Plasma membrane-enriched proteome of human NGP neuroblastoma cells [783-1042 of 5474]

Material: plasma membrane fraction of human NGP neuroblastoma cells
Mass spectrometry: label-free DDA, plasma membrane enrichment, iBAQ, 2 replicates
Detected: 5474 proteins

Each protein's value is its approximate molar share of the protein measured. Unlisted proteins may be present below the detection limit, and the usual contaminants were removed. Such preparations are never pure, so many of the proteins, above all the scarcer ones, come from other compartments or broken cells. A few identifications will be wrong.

CNIH1 – Protein cornichon homolog 1	200 ppm, usual location: endoplasmic reticulum and Golgi
ERLIN1 – Erlin-1	200 ppm, usual location: endoplasmic reticulum
PLBD2 – Putative phospholipase B-like 2	200 ppm, usual location: lysosome
ZMPSTE24 – CAAX prenyl protease 1 homolog	200 ppm, usual location: endoplasmic reticulum and nucleus
SNRNP40 – U5 small nuclear ribonucleoprotein 40 kDa protein	200 ppm, usual location: nucleus
LUC7L3 – Luc7-like protein 3	190 ppm, usual location: nucleus
PFN2 – Profilin-2	190 ppm, usual location: cytoplasm and cytoskeleton
CACYBP – Calcyclin-binding protein	190 ppm, usual location: nucleus and cytoplasm
SRSF2 – Serine/arginine-rich splicing factor 2	190 ppm, usual location: nucleus and nucleoplasm
EMC7 – Endoplasmic reticulum membrane protein complex subunit 7	190 ppm, usual location: endoplasmic reticulum
POR – NADPH--cytochrome P450 reductase	190 ppm, usual location: endoplasmic reticulum
SEC63 – Translocation protein SEC63 homolog	190 ppm, usual location: endoplasmic reticulum
HK1 – Hexokinase-1	190 ppm, usual location: mitochondrion and cytoplasm
HSPA9 – Stress-70 protein, mitochondrial	190 ppm, usual location: mitochondrion and nucleus
SRSF9 – Serine/arginine-rich splicing factor 9	190 ppm, usual location: nucleus
COX6B1 – Cytochrome c oxidase subunit 6B1	190 ppm, usual location: mitochondrion
MXRA7 – Matrix-remodeling-associated protein 7	190 ppm, usual location: membrane
HSD17B10 – 3-hydroxyacyl-CoA dehydrogenase type-2	190 ppm, usual location: mitochondrion
CERS2 – Ceramide synthase 2	190 ppm, usual location: endoplasmic reticulum
PRMT1 – Protein arginine N-methyltransferase 1	190 ppm, usual location: nucleus and nucleoplasm
VPS45 – Vacuolar protein sorting-associated protein 45	190 ppm, usual location: Golgi and endosome membrane
NUCB1 – Nucleobindin-1	190 ppm, usual location: Golgi and cytoplasm
UNC5B – Netrin receptor UNC5B	190 ppm, usual location: cell membrane and membrane raft
SLC38A1 – Sodium-coupled neutral amino acid symporter 1	190 ppm, usual location: cell membrane
VPS35 – Vacuolar protein sorting-associated protein 35	190 ppm, usual location: cytoplasm and membrane
SDF2L1 – Stromal cell-derived factor 2-like protein 1	190 ppm, usual location: endoplasmic reticulum
SNU13 – NHP2-like protein 1	190 ppm, usual location: nucleus and nucleolus
GNPDA1 – Glucosamine-6-phosphate deaminase 1	190 ppm, usual location: cytoplasm
LNPEP – Leucyl-cystinyl aminopeptidase	190 ppm, usual location: cell membrane and secreted
QSOX2 – Sulfhydryl oxidase 2	190 ppm, usual location: membrane and secreted
HSPA4 – Heat shock 70 kDa protein 4	190 ppm, usual location: cytoplasm
CIRBP – Cold-inducible RNA-binding protein	190 ppm, usual location: nucleus and nucleoplasm
CDK5 – Cyclin-dependent kinase 5	190 ppm, usual location: cytoplasm and nucleus
VPS28 – Vacuolar protein sorting-associated protein 28 homolog	180 ppm, usual location: cell membrane and late endosome membrane
NNT – NAD(P) transhydrogenase, mitochondrial	180 ppm, usual location: mitochondrion
RAB3D – Ras-related protein Rab-3D	180 ppm, usual location: cell membrane
NRP2 – Neuropilin-2	180 ppm, usual location: membrane and secreted
CADM1 – Cell adhesion molecule 1	180 ppm, usual location: cell membrane and synapse
FXYD6 – FXYD domain-containing ion transport regulator 6	180 ppm, usual location: cell membrane
WDR77 – Methylosome protein WDR77	180 ppm, usual location: nucleus and cytoplasm
SNRNP200 – U5 small nuclear ribonucleoprotein 200 kDa helicase	180 ppm, usual location: nucleus
ODR4 – Protein odr-4 homolog	180 ppm, usual location: membrane
ABCE1 – ATP-binding cassette sub-family E member 1	180 ppm, usual location: cytoplasm and mitochondrion
AP2B1 – AP-2 complex subunit beta	180 ppm, usual location: cell membrane and membrane
LYPLA2 – Acyl-protein thioesterase 2	180 ppm, usual location: cytoplasm
ELOB – Elongin-B	180 ppm, usual location: nucleus
RPL7L1 – Ribosomal protein uL30-like	180 ppm
TTLL12 – Tubulin--tyrosine ligase-like protein 12	180 ppm, usual location: cytoplasm and midbody
CAMKV – CaM kinase-like vesicle-associated protein	180 ppm, usual location: cell membrane and cytoplasmic vesicle membrane
RPS21 – Small ribosomal subunit protein eS21	180 ppm, usual location: cytoplasm and cytosol
RAB5A – Ras-related protein Rab-5A	180 ppm, usual location: cell membrane and early endosome membrane
MAP2K2 – Dual specificity mitogen-activated protein kinase kinase 2	180 ppm, usual location: cytoplasm and membrane
CLGN – Calmegin	180 ppm, usual location: endoplasmic reticulum
UBA5 – Ubiquitin-like modifier-activating enzyme 5	180 ppm, usual location: cytoplasm and nucleus
MAGOH – Protein mago nashi homolog	180 ppm, usual location: nucleus and cytoplasm
CERS6 – Ceramide synthase 6	180 ppm, usual location: endoplasmic reticulum
CLN3 – Battenin	180 ppm, usual location: lysosome and late endosome
AIFM1 – Apoptosis-inducing factor 1, mitochondrial	180 ppm, usual location: mitochondrion and cytoplasm
MOGS – Mannosyl-oligosaccharide glucosidase	180 ppm, usual location: endoplasmic reticulum
ACTN4 – Alpha-actinin-4	180 ppm, usual location: nucleus and cytoplasm
PSMA3 – Proteasome subunit alpha type-3	180 ppm, usual location: cytoplasm and nucleus
FDPS – Farnesyl pyrophosphate synthase	180 ppm, usual location: cytoplasm
SNRPD3 – Small nuclear ribonucleoprotein Sm D3	180 ppm, usual location: cytoplasm and cytosol
CDK5RAP3 – CDK5 regulatory subunit-associated protein 3	180 ppm, usual location: endoplasmic reticulum and cytoplasm
GDAP1 – Ganglioside-induced differentiation-associated protein 1	180 ppm, usual location: mitochondrion and cytoplasm
MBLAC2 – Acyl-coenzyme A thioesterase MBLAC2	180 ppm, usual location: endoplasmic reticulum and cell membrane
CPD – Carboxypeptidase D	180 ppm, usual location: cell membrane
PRXL2A – Peroxiredoxin-like 2A	180 ppm, usual location: cytoplasm and secreted
ERGIC1 – Endoplasmic reticulum-Golgi intermediate compartment protein 1	170 ppm, usual location: endoplasmic reticulum and Golgi
SUB1 – Activated RNA polymerase II transcriptional coactivator p15	170 ppm, usual location: nucleus
COX4I1 – Cytochrome c oxidase subunit 4 isoform 1, mitochondrial	170 ppm, usual location: mitochondrion
BLOC1S1 – Biogenesis of lysosome-related organelles complex 1 subunit 1	170 ppm, usual location: mitochondrion and cytoplasm
SLC39A14 – Metal cation symporter ZIP14	170 ppm, usual location: cell membrane and apical cell membrane
BORCS7 – BLOC-1-related complex subunit 7	170 ppm, usual location: lysosome
ALDH3A2 – Aldehyde dehydrogenase family 3 member A2	170 ppm, usual location: microsome membrane and endoplasmic reticulum
CDC37 – Hsp90 co-chaperone Cdc37	170 ppm, usual location: cytoplasm
FKBP8 – Peptidyl-prolyl cis-trans isomerase FKBP8	170 ppm, usual location: mitochondrion
SNRPE – Small nuclear ribonucleoprotein E	170 ppm, usual location: cytoplasm and cytosol
MGST3 – Glutathione S-transferase 3, mitochondrial	170 ppm, usual location: mitochondrion
EIF3D – Eukaryotic translation initiation factor 3 subunit D	170 ppm, usual location: cytoplasm
PSMC3 – 26S proteasome regulatory subunit 6A	170 ppm, usual location: cytoplasm and nucleus
EMD – Emerin	170 ppm, usual location: nucleus
RAB33A – Ras-related protein Rab-33A	170 ppm, usual location: cell membrane
BRI3 – Membrane protein BRI3	170 ppm, usual location: lysosome and cytoplasm
MYADM – Myeloid-associated differentiation marker	170 ppm, usual location: membrane
DKC1 – H/ACA ribonucleoprotein complex subunit DKC1	170 ppm, usual location: nucleus and nucleolus
SUMF2 – Inactive C-alpha-formylglycine-generating enzyme 2	170 ppm, usual location: endoplasmic reticulum
EMC1 – ER membrane protein complex subunit 1	170 ppm, usual location: endoplasmic reticulum
NHP2 – H/ACA ribonucleoprotein complex subunit 2	170 ppm, usual location: nucleus and nucleolus
TRIM28 – Transcription intermediary factor 1-beta	170 ppm, usual location: nucleus
GORASP2 – Golgi reassembly-stacking protein 2	170 ppm, usual location: Golgi and endoplasmic reticulum
AARSD1 – Alanyl-tRNA editing protein Aarsd1	170 ppm, usual location: cytoplasm
G6PC3 – Glucose-6-phosphatase 3	170 ppm, usual location: endoplasmic reticulum
PSMB7 – Proteasome subunit beta type-7	170 ppm, usual location: cytoplasm and nucleus
YIPF3 – Protein YIPF3	170 ppm, usual location: cell membrane and cytoplasm
GARS1 – Glycine--tRNA ligase	170 ppm, usual location: cytoplasm and cell projection
ACTR3 – Actin-related protein 3	170 ppm, usual location: cytoplasm and cytoskeleton
MPP2 – MAGUK p55 subfamily member 2	170 ppm, usual location: cytoplasm and cytoskeleton
EMC2 – ER membrane protein complex subunit 2	170 ppm, usual location: endoplasmic reticulum
TUFM – Elongation factor Tu, mitochondrial	170 ppm, usual location: mitochondrion
VAMP4 – Vesicle-associated membrane protein 4	170 ppm, usual location: Golgi
SYP – Synaptophysin	170 ppm, usual location: cytoplasmic vesicle and secretory vesicle
BOLA2 – BolA-like protein 2	170 ppm, usual location: cytoplasm and nucleus
UQCRFS1/UQCRFS1P1 – Cytochrome b-c1 complex subunit Rieske, mitochondrial	160 ppm, usual location: mitochondrion
ANTXR2 – Anthrax toxin receptor 2	160 ppm, usual location: cell membrane and endoplasmic reticulum
PSMD12 – 26S proteasome non-ATPase regulatory subunit 12	160 ppm
RBM14 – RNA-binding protein 14	160 ppm, usual location: nucleus and nucleolus
DCTPP1 – dCTP pyrophosphatase 1	160 ppm, usual location: mitochondrion and nucleus
CBX5 – Chromobox protein homolog 5	160 ppm, usual location: nucleus and chromosome
ADPGK – ADP-dependent glucokinase	160 ppm, usual location: secreted
ASNS – Asparagine synthetase [glutamine-hydrolyzing]	160 ppm
SELENOF – Selenoprotein F	160 ppm, usual location: endoplasmic reticulum
UQCRB – Cytochrome b-c1 complex subunit 7	160 ppm, usual location: mitochondrion
KIDINS220 – Kinase D-interacting substrate of 220 kDa	160 ppm, usual location: membrane and late endosome
YARS1 – Tyrosine--tRNA ligase, cytoplasmic	160 ppm, usual location: cytoplasm and nucleus
PLXNB2 – Plexin-B2	160 ppm, usual location: cell membrane
PDCD6IP – Programmed cell death 6-interacting protein	160 ppm, usual location: cytoplasm and cytosol
PTDSS1 – Phosphatidylserine synthase 1	160 ppm, usual location: endoplasmic reticulum
RCC1 – Regulator of chromosome condensation	160 ppm, usual location: nucleus and chromosome
AP2A1 – AP-2 complex subunit alpha-1	160 ppm, usual location: cell membrane and membrane
PRPF8 – Pre-mRNA-processing-splicing factor 8	160 ppm, usual location: nucleus
PFDN2 – Prefoldin subunit 2	160 ppm, usual location: nucleus and cytoplasm
SCPEP1 – Retinoid-inducible serine carboxypeptidase	160 ppm, usual location: secreted
GDPD1 – Lysophospholipase D GDPD1	160 ppm, usual location: cytoplasm and membrane
SLC25A1 – Tricarboxylate transport protein, mitochondrial	160 ppm, usual location: mitochondrion
HADHA – Trifunctional enzyme subunit alpha, mitochondrial	160 ppm, usual location: mitochondrion
EIF3C/EIF3CL – Eukaryotic translation initiation factor 3 subunit C	160 ppm, usual location: cytoplasm
ELAVL3 – ELAV-like protein 3	160 ppm
IST1 – IST1 homolog	160 ppm, usual location: cytoplasmic vesicle and cytoplasm
STK11IP – Serine/threonine-protein kinase 11-interacting protein	160 ppm, usual location: cytoplasm
VTI1B – Vesicle transport through interaction with t-SNAREs homolog 1B	160 ppm, usual location: early endosome membrane and late endosome membrane
MRTO4 – mRNA turnover protein 4 homolog	160 ppm, usual location: nucleus and nucleolus
ABCB9 – ABC-type oligopeptide transporter ABCB9	160 ppm, usual location: lysosome
PFDN5 – Prefoldin subunit 5	160 ppm, usual location: nucleus and cytoplasm
ELMOD2 – ELMO domain-containing protein 2	160 ppm
BAG2 – BAG family molecular chaperone regulator 2	160 ppm
VMP1 – Vacuole membrane protein 1	160 ppm, usual location: endoplasmic reticulum and cell membrane
SORD – Sorbitol dehydrogenase	160 ppm, usual location: mitochondrion and cell projection
NSDHL – Sterol-4-alpha-carboxylate 3-dehydrogenase, decarboxylating	160 ppm, usual location: endoplasmic reticulum and lipid droplet
AGPS – Alkyldihydroxyacetonephosphate synthase, peroxisomal	160 ppm, usual location: peroxisome
RAE1 – mRNA export factor RAE1	160 ppm, usual location: cytoplasm and nucleus
ITGB1 – Integrin beta-1	160 ppm, usual location: cell membrane and cell projection
PPP1CB – Serine/threonine-protein phosphatase PP1-beta catalytic subunit	160 ppm, usual location: cytoplasm and nucleus
BPNT2 – Golgi-resident adenosine 3',5'-bisphosphate 3'-phosphatase	160 ppm, usual location: Golgi
ATP5F1C – ATP synthase F(1) complex subunit gamma, mitochondrial	160 ppm, usual location: mitochondrion
VTA1 – Vacuolar protein sorting-associated protein VTA1 homolog	160 ppm, usual location: cytoplasm and endosome membrane
RAB6D – Ras-related protein Rab-6D	150 ppm
NUP62 – Nuclear pore glycoprotein p62	150 ppm, usual location: nucleus and nuclear pore complex
ALG5 – Dolichyl-phosphate beta-glucosyltransferase	150 ppm, usual location: endoplasmic reticulum
TMEM106B – Transmembrane protein 106B	150 ppm, usual location: late endosome membrane and lysosome
COPA – Coatomer subunit alpha	150 ppm, usual location: cytoplasm and Golgi
FTSJ3 – pre-rRNA 2'-O-ribose RNA methyltransferase FTSJ3	150 ppm, usual location: nucleus and nucleolus
GTPBP4 – GTP-binding protein 4	150 ppm, usual location: nucleus and nucleolus
SEPTIN6 – Septin-6	150 ppm, usual location: cytoplasm and cytoskeleton
OSBPL8 – Oxysterol-binding protein-related protein 8	150 ppm, usual location: endoplasmic reticulum and nucleus
ADAM10 – Disintegrin and metalloproteinase domain-containing protein 10	150 ppm, usual location: cell membrane and Golgi
ANP32B – Acidic leucine-rich nuclear phosphoprotein 32 family member B	150 ppm, usual location: nucleus and cytoplasm
TIPRL – TIP41-like protein	150 ppm, usual location: cytoplasm
FAM32A – Protein FAM32A	150 ppm, usual location: nucleus
CLCN7 – H(+)/Cl(-) exchange transporter 7	150 ppm, usual location: lysosome
MTDH – Protein LYRIC	150 ppm, usual location: endoplasmic reticulum and nucleus
PLXNA1 – Plexin-A1	150 ppm, usual location: cell membrane
TARDBP – TAR DNA-binding protein 43	150 ppm, usual location: nucleus and cytoplasm
COPS8 – COP9 signalosome complex subunit 8	150 ppm, usual location: cytoplasm and nucleus
CSNK2A2 – Casein kinase II subunit alpha'	150 ppm, usual location: nucleus and cytoplasm
ATP5MJ – ATP synthase F(0) complex subunit j, mitochondrial	150 ppm, usual location: mitochondrion
LUC7L2 – Putative RNA-binding protein Luc7-like 2	150 ppm, usual location: nucleus and nucleoplasm
ARPC2 – Actin-related protein 2/3 complex subunit 2	150 ppm, usual location: cytoplasm and cytoskeleton
KXD1 – KxDL motif-containing protein 1	150 ppm, usual location: lysosome
ELOC – Elongin-C	150 ppm, usual location: nucleus
CPVL – Probable serine carboxypeptidase CPVL	150 ppm
KRAS – GTPase KRas	150 ppm, usual location: cell membrane and endomembrane system
NUDT21 – Cleavage and polyadenylation specificity factor subunit 5	150 ppm, usual location: nucleus and cytoplasm
SLC30A1 – Proton-coupled zinc antiporter SLC30A1	150 ppm, usual location: cell membrane and basolateral cell membrane
IFT25 – Intraflagellar transport protein 25 homolog	150 ppm, usual location: cell projection and cilium
HNRNPF – Heterogeneous nuclear ribonucleoprotein F	150 ppm, usual location: nucleus and nucleoplasm
SNX17 – Sorting nexin-17	150 ppm, usual location: cytoplasm and early endosome
TBCA – Tubulin-specific chaperone A	150 ppm, usual location: cytoplasm and cytoskeleton
NUDT5 – ADP-sugar pyrophosphatase	150 ppm, usual location: nucleus
TM9SF1 – Transmembrane 9 superfamily member 1	140 ppm, usual location: lysosome and cytoplasmic vesicle
SLC5A6 – Sodium-dependent multivitamin transporter	140 ppm, usual location: cell membrane and apical cell membrane
KPNA3 – Importin subunit alpha-4	140 ppm, usual location: cytoplasm and nucleus
FBLL1 – RNA 2'-O-methyltransferase FBLL1	140 ppm, usual location: nucleus and nucleolus
CAP1 – Adenylyl cyclase-associated protein 1	140 ppm, usual location: cell membrane
ENOPH1 – Enolase-phosphatase E1	140 ppm, usual location: cytoplasm and nucleus
ALDH7A1 – Alpha-aminoadipic semialdehyde dehydrogenase	140 ppm, usual location: cytoplasm and cytosol
GLG1 – Golgi apparatus protein 1	140 ppm, usual location: Golgi and cytoplasm
PTP4A2 – Protein tyrosine phosphatase type IVA 2	140 ppm, usual location: cell membrane and early endosome
NDUFS3 – NADH dehydrogenase [ubiquinone] iron-sulfur protein 3, mitochondrial	140 ppm, usual location: mitochondrion
MANF – Mesencephalic astrocyte-derived neurotrophic factor	140 ppm, usual location: secreted and endoplasmic reticulum
RNPS1 – RNA-binding protein with serine-rich domain 1	140 ppm, usual location: nucleus and cytoplasm
TFRC – Transferrin receptor protein 1	140 ppm, usual location: cell membrane and melanosome
SF3A2 – Splicing factor 3A subunit 2	140 ppm, usual location: nucleus
EPHB2 – Ephrin type-B receptor 2	140 ppm, usual location: cell membrane and cell projection
BRIX1 – Ribosome biogenesis protein BRX1 homolog	140 ppm, usual location: nucleus and nucleolus
RAP2B – Ras-related protein Rap-2b	140 ppm, usual location: recycling endosome membrane
SLC38A9 – Neutral amino acid transporter 9	140 ppm, usual location: lysosome and late endosome membrane
PSMD14 – 26S proteasome non-ATPase regulatory subunit 14	140 ppm
CDS2 – Phosphatidate cytidylyltransferase 2	140 ppm, usual location: endoplasmic reticulum
SRP68 – Signal recognition particle subunit SRP68	140 ppm, usual location: cytoplasm and nucleus
MYBBP1A – Myb-binding protein 1A	140 ppm, usual location: cytoplasm and nucleus
TRAP1 – Heat shock protein 75 kDa, mitochondrial	140 ppm, usual location: mitochondrion
MEAK7 – MTOR-associated protein MEAK7	140 ppm, usual location: membrane and cytoplasm
HMGA1 – High mobility group protein HMG-I/HMG-Y	140 ppm, usual location: nucleus and chromosome
ARF4 – ADP-ribosylation factor 4	140 ppm, usual location: Golgi and membrane
ATAD3A – ATPase family AAA domain-containing protein 3A	140 ppm, usual location: mitochondrion
SEC13 – Protein SEC13 homolog	140 ppm, usual location: cytoplasmic vesicle and copii-coated vesicle membrane
PGAM5 – Serine/threonine-protein phosphatase PGAM5, mitochondrial	140 ppm, usual location: mitochondrion
ATP11C – Phospholipid-transporting ATPase IG	140 ppm, usual location: cell membrane and endoplasmic reticulum
RBX1 – E3 ubiquitin-protein ligase RBX1	140 ppm, usual location: cytoplasm and nucleus
APRT – Adenine phosphoribosyltransferase	140 ppm, usual location: cytoplasm
FAM98B – Protein FAM98B	140 ppm, usual location: nucleus and cytoplasm
FABP6 – Gastrotropin	140 ppm, usual location: cytoplasm and membrane
FEN1 – Flap endonuclease 1	140 ppm, usual location: nucleus and nucleolus
MT-ATP8 – ATP synthase F(0) complex subunit 8	140 ppm, usual location: mitochondrion
HS2ST1 – Heparan sulfate 2-O-sulfotransferase 1	140 ppm, usual location: Golgi
CRMP1 – Dihydropyrimidinase-related protein 1	140 ppm, usual location: cytoplasm and cytoskeleton
DNAJC13 – DnaJ homolog subfamily C member 13	140 ppm, usual location: early endosome and early endosome membrane
ATXN10 – Ataxin-10	140 ppm, usual location: cytoplasm and perinuclear region
MRPL12 – Large ribosomal subunit protein bL12m	140 ppm, usual location: mitochondrion
CLIC4 – Chloride intracellular channel protein 4	140 ppm, usual location: cytoplasm and cytoskeleton
FKBP2 – Peptidyl-prolyl cis-trans isomerase FKBP2	140 ppm, usual location: endoplasmic reticulum
PPP1CC – Serine/threonine-protein phosphatase PP1-gamma catalytic subunit	130 ppm, usual location: cytoplasm and nucleus
RAB8A – Ras-related protein Rab-8A	130 ppm, usual location: cell membrane and Golgi
CHTOP – Chromatin target of PRMT1 protein	130 ppm, usual location: nucleus and nucleolus
UBE2D3/UBE2D2 – Ubiquitin-conjugating enzyme E2 D3	130 ppm, usual location: cell membrane and endosome membrane
CBS – Cystathionine beta-synthase	130 ppm, usual location: cytoplasm and nucleus
EMC8 – ER membrane protein complex subunit 8	130 ppm, usual location: endoplasmic reticulum
FYN – Tyrosine-protein kinase Fyn	130 ppm, usual location: cytoplasm and nucleus
SAP18 – Histone deacetylase complex subunit SAP18	130 ppm, usual location: nucleus and cytoplasm
SGTA – Small glutamine-rich tetratricopeptide repeat-containing protein alpha	130 ppm, usual location: cytoplasm and nucleus
CYC1 – Cytochrome c1, heme protein, mitochondrial	130 ppm, usual location: mitochondrion
EBNA1BP2 – Probable rRNA-processing protein EBP2	130 ppm, usual location: nucleus and nucleolus
UBXN4 – UBX domain-containing protein 4	130 ppm, usual location: endoplasmic reticulum and nucleus
BCAS2 – Pre-mRNA-splicing factor SPF27	130 ppm, usual location: nucleus and nucleolus
IPO7 – Importin-7	130 ppm, usual location: cytoplasm and nucleus
H2BC21/H2BC3/H2BC17/… – Histone H2B type 2-E	130 ppm, usual location: nucleus and chromosome
GOLGA7 – Golgin subfamily A member 7	130 ppm, usual location: Golgi
CTSB – Cathepsin B	130 ppm, usual location: lysosome and melanosome
SAFB – Scaffold attachment factor B1	130 ppm, usual location: nucleus
SLIRP – SRA stem-loop-interacting RNA-binding protein, mitochondrial	130 ppm, usual location: mitochondrion and nucleus
CLN6 – Ceroid-lipofuscinosis neuronal protein 6	130 ppm, usual location: endoplasmic reticulum
TUBG1/TUBG2 – Tubulin gamma-1 chain	130 ppm, usual location: cytoplasm and cytoskeleton
ALG2 – Alpha-1,3/1,6-mannosyltransferase ALG2	130 ppm, usual location: endoplasmic reticulum
U2AF2 – Splicing factor U2AF 65 kDa subunit	130 ppm, usual location: nucleus
TSPAN3 – Tetraspanin-3	130 ppm, usual location: membrane
CAMK2D – Calcium/calmodulin-dependent protein kinase type II subunit delta	130 ppm, usual location: cell membrane and sarcolemma
PPAT – Amidophosphoribosyltransferase	130 ppm
SDC1 – Syndecan-1	130 ppm, usual location: membrane and secreted
GALNT2 – Polypeptide N-acetylgalactosaminyltransferase 2	130 ppm, usual location: Golgi and secreted
STX8 – Syntaxin-8	130 ppm, usual location: membrane
SF3B2 – Splicing factor 3B subunit 2	130 ppm, usual location: nucleus
APP – Amyloid-beta precursor protein	130 ppm, usual location: cell membrane and membrane
CHP1 – Calcineurin B homologous protein 1	130 ppm, usual location: nucleus and cytoplasm
SPATS2 – Spermatogenesis-associated serine-rich protein 2	130 ppm, usual location: cytoplasm
TPP2 – Tripeptidyl-peptidase 2	130 ppm, usual location: cytoplasm and nucleus
STX2 – Syntaxin-2	130 ppm, usual location: membrane
GLO1 – Lactoylglutathione lyase	130 ppm
YIPF5 – Protein YIPF5	130 ppm, usual location: endoplasmic reticulum and Golgi
EIF3B – Eukaryotic translation initiation factor 3 subunit B	130 ppm, usual location: cytoplasm and stress granule